## rpsO (Small ribosomal subunit protein uS15) in Francisella tularensis

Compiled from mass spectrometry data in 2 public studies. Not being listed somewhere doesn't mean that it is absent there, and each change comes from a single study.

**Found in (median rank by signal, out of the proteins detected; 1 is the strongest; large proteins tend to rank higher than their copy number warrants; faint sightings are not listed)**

- cultured cells [no. 210 of 1300 (1 study)]

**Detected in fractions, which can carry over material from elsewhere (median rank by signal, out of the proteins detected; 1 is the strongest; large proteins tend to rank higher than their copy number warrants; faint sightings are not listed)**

- cultured cells, membranes [no. 94 of 1100 (1 study)]

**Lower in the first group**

- membrane-enriched fraction of Francisella tularensis subsp. novicida U112 cultures; lpxD1 null mutant vs wild type, both at 18 °C: 1.7x (n=3)
- membrane-enriched fraction of Francisella tularensis subsp. novicida U112 cultures; lpxD1 null mutant vs wild type, both at 21 °C: 3.8x (n=3)
- membrane-enriched fraction of Francisella tularensis subsp. novicida U112 cultures; lpxD1 null mutant vs wild type, both at 25 °C: 2.8x (n=3)